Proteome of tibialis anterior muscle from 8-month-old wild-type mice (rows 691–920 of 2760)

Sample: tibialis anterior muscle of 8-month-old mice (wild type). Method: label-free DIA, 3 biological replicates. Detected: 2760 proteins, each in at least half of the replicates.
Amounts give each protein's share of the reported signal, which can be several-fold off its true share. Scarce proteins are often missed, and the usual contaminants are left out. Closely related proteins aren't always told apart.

rank,gene name,protein name,amount (ppm)
691,Macroh2a1,Core histone macro-H2A.1,60
692,Rps17,Small ribosomal subunit protein eS17,60
693,Plin4,Perilipin-4,60
694,Gbe1,"1,4-alpha-glucan-branching enzyme",60
695,Actr2,Actin-related protein 2,60
696,Ftl1,Ferritin light chain 1,60
697,Nsfl1c,NSFL1 cofactor p47,60
698,Mpst,3-mercaptopyruvate sulfurtransferase,60
699,Aimp2,Aminoacyl tRNA synthase complex-interacting multifunctional protein 2,59
700,Otub1,Ubiquitin thioesterase OTUB1,59
701,Ube2d1,Ubiquitin-conjugating enzyme E2 D1,59
702,Dusp29,Dual specificity phosphatase 29,59
703,Gsn,Gelsolin,59
704,Myh9,Myosin-9,58
705,Sgcg,Gamma-sarcoglycan,58
706,Rdx,Radixin,58
707,Rpl13a,Large ribosomal subunit protein uL13,58
708,Sqor,"Sulfide:quinone oxidoreductase, mitochondrial",57
709,Ddost,Dolichyl-diphosphooligosaccharide--protein glycosyltransferase 48 kDa subunit,57
710,Cct2,T-complex protein 1 subunit beta,57
711,Cct3,T-complex protein 1 subunit gamma,57
712,Crip1,Cysteine-rich protein 1,57
713,Mgst1,Microsomal glutathione S-transferase 1,57
714,Cars2,"Probable cysteine--tRNA ligase, mitochondrial",57
715,Atic,Bifunctional purine biosynthesis protein ATIC,56
716,Psmd9,26S proteasome non-ATPase regulatory subunit 9,56
717,Myh15,"Myosin, heavy chain 15",56
718,Rpl15,Large ribosomal subunit protein eL15,56
719,Acadsb,"Short/branched chain specific acyl-CoA dehydrogenase, mitochondrial",56
720,Cct4,T-complex protein 1 subunit delta,56
721,Ppp1r3a,Protein phosphatase 1 regulatory subunit 3A,56
722,Pafah1b1,Platelet-activating factor acetylhydrolase IB subunit beta,56
723,Mccc2,"Methylcrotonoyl-CoA carboxylase beta chain, mitochondrial",56
724,Gpt,Alanine aminotransferase 1,55
725,Arpc4,Actin-related protein 2/3 complex subunit 4,55
726,Rab18,Ras-related protein Rab-18,55
727,Map4,Microtubule-associated protein 4,55
728,Rps24,Small ribosomal subunit protein eS24,55
729,Rps11,Small ribosomal subunit protein uS17,55
730,Aldh7a1,Alpha-aminoadipic semialdehyde dehydrogenase,55
731,Kgd4,Alpha-ketoglutarate dehydrogenase component 4,55
732,Ppp2r2a,Serine/threonine-protein phosphatase 2A 55 kDa regulatory subunit B alpha isoform,54
733,Vps35,Vacuolar protein sorting-associated protein 35,54
734,Serpina1e,Alpha-1-antitrypsin 1-5,54
735,Maob,Amine oxidase [flavin-containing] B,54
736,Cndp2,Cytosolic non-specific dipeptidase,54
737,Ddb1,DNA damage-binding protein 1,54
738,Akr7a2,Aflatoxin B1 aldehyde reductase member 2,54
739,Taldo1,Transaldolase,54
740,Cox7c,"Cytochrome c oxidase subunit 7C, mitochondrial",54
741,Sccpdh,Saccharopine dehydrogenase-like oxidoreductase,53
742,Fgb,Fibrinogen beta chain,53
743,Rpl10,Large ribosomal subunit protein uL16,53
744,H2ac21,Histone H2A type 2-B,53
745,Cct5,T-complex protein 1 subunit epsilon,53
746,Slc41a3,Solute carrier family 41 member 3,53
747,Cab39,Calcium-binding protein 39,53
748,Suox,"Sulfite oxidase, mitochondrial",53
749,Gstk1,Glutathione S-transferase kappa 1,53
750,Prmt1,Protein arginine N-methyltransferase 1,53
751,Cyb5r3,NADH-cytochrome b5 reductase 3,53
752,Arl8b,ADP-ribosylation factor-like protein 8B,53
753,Trap1,"Heat shock protein 75 kDa, mitochondrial",53
754,Hnrnpu,Heterogeneous nuclear ribonucleoprotein U,53
755,Akap6,A kinase (PRKA) anchor protein 6,52
756,Psmd1,26S proteasome non-ATPase regulatory subunit 1,52
757,Col5a2,Collagen alpha-2(V) chain,52
758,Cacng1,Voltage-dependent calcium channel gamma-1 subunit,52
759,Sec61b,Protein transport protein Sec61 subunit beta,52
760,Auh,"Methylglutaconyl-CoA hydratase, mitochondrial",52
761,Capns1,Calpain small subunit 1,51
762,Gsta4,Glutathione S-transferase A4,51
763,Psmb5,Proteasome subunit beta type-5,51
764,Mavs,Mitochondrial antiviral-signaling protein,51
765,Get3,ATPase GET3,51
766,Acad9,"Complex I assembly factor ACAD9, mitochondrial",51
767,Mypn,Myopalladin,51
768,Ptges3,Prostaglandin E synthase 3,51
769,Mtnd5,NADH-ubiquinone oxidoreductase chain 5,51
770,Psmc2,26S proteasome regulatory subunit 7,51
771,Pdia3,Protein disulfide-isomerase A3,51
772,Pc,"Pyruvate carboxylase, mitochondrial",51
773,S100a6,Protein S100-A6,51
774,Lonp1,"Lon protease homolog, mitochondrial",51
775,Tagln2,Transgelin-2,50
776,Dglucy,"D-glutamate cyclase, mitochondrial",50
777,Ptgr2,Prostaglandin reductase 2,50
778,Lmnb1,Lamin-B1,50
779,Lap3,Cytosol aminopeptidase,50
780,Map3k20,Mitogen-activated protein kinase kinase kinase 20,50
781,Taco1,Translational activator of cytochrome c oxidase 1,50
782,Ddt,D-dopachrome decarboxylase,50
783,Coq6,"Ubiquinone biosynthesis monooxygenase COQ6, mitochondrial",50
784,Acad8,"Isobutyryl-CoA dehydrogenase, mitochondrial",50
785,Blmh,Bleomycin hydrolase,49
786,Mthfd1,"C-1-tetrahydrofolate synthase, cytoplasmic",49
787,Pabpc4,Polyadenylate-binding protein,49
788,Ddx17/Ddx5,Probable ATP-dependent RNA helicase DDX17,49
789,Nutf2,Nuclear transport factor 2,49
790,Psma4,Proteasome subunit alpha type-4,49
791,Micos13,MICOS complex subunit MIC13,49
792,Cops4,COP9 signalosome complex subunit 4,49
793,Coq5,"2-methoxy-6-polyprenyl-1,4-benzoquinol methylase, mitochondrial",49
794,Klhl31,Kelch-like protein 31,49
795,Gsr,"Glutathione reductase, mitochondrial",49
796,Arf3/Arf1/Arf2,ADP-ribosylation factor 3,49
797,Nars1,"Asparagine--tRNA ligase, cytoplasmic",49
798,Sspn,Sarcospan,48
799,Tmem65,Transmembrane protein 65,48
800,Gpd1l,Glycerol-3-phosphate dehydrogenase 1-like protein,48
801,Ddx19a,ATP-dependent RNA helicase DDX19A,48
802,Ensa,Alpha-endosulfine,48
803,Ehd4,EH domain-containing protein 4,48
804,Tmem182,Transmembrane protein 182,48
805,Clic5,Chloride intracellular channel protein 5,48
806,Dtna,Dystrobrevin alpha,48
807,Tmed10,Transmembrane emp24 domain-containing protein 10,48
808,Gnb2,Guanine nucleotide-binding protein G(I)/G(S)/G(T) subunit beta-2,48
809,Pitpna,Phosphatidylinositol transfer protein alpha isoform,48
810,Rpl28,Large ribosomal subunit protein eL28,47
811,Camk2b,Calcium/calmodulin-dependent protein kinase type II subunit beta,47
812,Slc2a4,"Solute carrier family 2, facilitated glucose transporter member 4",47
813,Ppa2,"Inorganic pyrophosphatase 2, mitochondrial",47
814,Cilp2,Cartilage intermediate layer protein 2,47
815,Lrpap1,Alpha-2-macroglobulin receptor-associated protein,47
816,Ahsa1,Activator of 90 kDa heat shock protein ATPase homolog 1,47
817,Cpa3,Mast cell carboxypeptidase A,47
818,Chchd2,Coiled-coil-helix-coiled-coil-helix domain-containing protein 2,47
819,Col15a1,Collagen alpha-1(XV) chain,46
820,Myh11,Myosin-11,46
821,Ipo5,Importin-5,46
822,Prkar1a,cAMP-dependent protein kinase type I-alpha regulatory subunit,46
823,Cse1l,Exportin-2,46
824,Endog,"Endonuclease G, mitochondrial",46
825,Sypl1,Synaptophysin-like protein 1,46
826,Nqo2,Ribosyldihydronicotinamide dehydrogenase [quinone],45
827,Ddx3x,ATP-dependent RNA helicase DDX3X,45
828,Abcf2,ATP-binding cassette sub-family F member 2,45
829,Tagln,Transgelin,45
830,Psmc1,26S proteasome regulatory subunit 4,45
831,Dag1,Dystroglycan 1,45
832,Cmpk1,UMP-CMP kinase,45
833,Dysf,Dysferlin,45
834,Dync1h1,Cytoplasmic dynein 1 heavy chain 1,45
835,Epm2a,Laforin,45
836,Kyat3,Kynurenine--oxoglutarate transaminase 3,45
837,Rsu1,Ras suppressor protein 1,45
838,Adh1,Alcohol dehydrogenase 1,45
839,Lta4h,Leukotriene A-4 hydrolase,45
840,Gnb1/Gnb2,Guanine nucleotide-binding protein G(I)/G(S)/G(T) subunit beta-1,44
841,Smyd2,N-lysine methyltransferase SMYD2,44
842,Aprt,Adenine phosphoribosyltransferase,44
843,Thop1,Thimet oligopeptidase,44
844,Tmed9,Transmembrane emp24 domain-containing protein 9,44
845,Rps23,Small ribosomal subunit protein uS12,44
846,Anxa7,Annexin A7,44
847,Psmd12,26S proteasome non-ATPase regulatory subunit 12,44
848,Ptpa,Serine/threonine-protein phosphatase 2A activator,44
849,L2hgdh,"L-2-hydroxyglutarate dehydrogenase, mitochondrial",44
850,Arpp19,cAMP-regulated phosphoprotein 19,44
851,Ca1,Carbonic anhydrase 1,43
852,Serpinc1,Antithrombin-III,43
853,Eif4g1,Eukaryotic translation initiation factor 4 gamma 1,43
854,Comt,Catechol O-methyltransferase,43
855,Serpinh1,Serpin H1,43
856,Tcp1,T-complex protein 1 subunit alpha,43
857,Reep5,Receptor expression-enhancing protein 5,43
858,Pdk4,"[Pyruvate dehydrogenase (acetyl-transferring)] kinase isozyme 4, mitochondrial",43
859,Tmem143,Transmembrane protein 143,43
860,Hnrnpd,Heterogeneous nuclear ribonucleoprotein D0,43
861,Ecpas,Proteasome adapter and scaffold protein ECM29,43
862,Ppp2ca,Serine/threonine-protein phosphatase 2A catalytic subunit alpha isoform,43
863,Psma3,Proteasome subunit alpha type-3,43
864,Lcmt1,Leucine carboxyl methyltransferase 1,43
865,Ankrd2,Ankyrin repeat domain-containing protein 2,43
866,Uqcc1,Ubiquinol-cytochrome c reductase complex assembly factor 1,43
867,Calm1/Calm2/Calm3,Calmodulin-1,43
868,Nefl,Neurofilament light polypeptide,43
869,Sgcd,Delta-sarcoglycan,42
870,Pcbp2,Poly(rC)-binding protein 2,42
871,Iars2,"Isoleucine--tRNA ligase, mitochondrial",42
872,Ech1,"Delta(3,5)-Delta(2,4)-dienoyl-CoA isomerase, mitochondrial",42
873,RtcA,RNA 3'-terminal phosphate cyclase,42
874,Psmd2,26S proteasome non-ATPase regulatory subunit 2,42
875,Acyp1,Acylphosphatase-1,42
876,Nrap,Nebulin-related-anchoring protein,42
877,Smtnl2,Smoothelin-like protein 2,42
878,Anxa1,Annexin A1,42
879,Myoz2,Myozenin-2,42
880,Coq3,"Ubiquinone biosynthesis O-methyltransferase, mitochondrial",42
881,S100a4,Protein S100-A4,42
882,Sptb,"Spectrin beta chain, erythrocytic",42
883,Eif3a,Eukaryotic translation initiation factor 3 subunit A,41
884,Hmgb1,High mobility group protein B1,41
885,Cul5,Cullin-5,41
886,Ddx39a/Ddx39b,ATP-dependent RNA helicase DDX39A,41
887,Bckdha,"2-oxoisovalerate dehydrogenase subunit alpha, mitochondrial",41
888,Gcdh,"Glutaryl-CoA dehydrogenase, mitochondrial",41
889,Psap,Prosaposin,41
890,Tfam,"Transcription factor A, mitochondrial",41
891,Eif2s3x/Eif2s3y,"Eukaryotic translation initiation factor 2 subunit 3, X-linked",41
892,Kars1,Lysine--tRNA ligase,41
893,Cfl1,Cofilin-1,41
894,Psmc4,26S proteasome regulatory subunit 6B,41
895,Skp1,S-phase kinase-associated protein 1,41
896,Bcl2l13,Bcl-2-like protein 13,41
897,Cdnf,Cerebral dopamine neurotrophic factor,41
898,Ssr4,Translocon-associated protein subunit delta,41
899,Prxl2a,Peroxiredoxin-like 2A,41
900,H2az1/H2az2,Histone H2A.Z,41
901,Eif2s1,Eukaryotic translation initiation factor 2 subunit 1,41
902,Sars1,"Serine--tRNA ligase, cytoplasmic",40
903,Rnf7,RING-box protein 2,40
904,Mtfp1,Mitochondrial fission process protein 1,40
905,Coro6,Coronin-6,40
906,Cct6a,T-complex protein 1 subunit zeta,40
907,Timm44,Mitochondrial import inner membrane translocase subunit TIM44,40
908,Bdh1,"D-beta-hydroxybutyrate dehydrogenase, mitochondrial",40
909,Blvrb,Flavin reductase (NADPH),40
910,Ywhab,14-3-3 protein beta/alpha,40
911,Tmem14c,Transmembrane protein 14C,40
912,Fam210a,Protein FAM210A,40
913,Capn3,Calpain-3,40
914,Map2k4,Dual specificity mitogen-activated protein kinase kinase 4,40
915,Msn,Moesin,39
916,Ide,Insulin-degrading enzyme,39
917,Wfs1,Wolframin,39
918,Mtarc2,Mitochondrial amidoxime reducing component 2,39
919,Prkacb,cAMP-dependent protein kinase catalytic subunit beta,39
920,Psmd11,26S proteasome non-ATPase regulatory subunit 11,39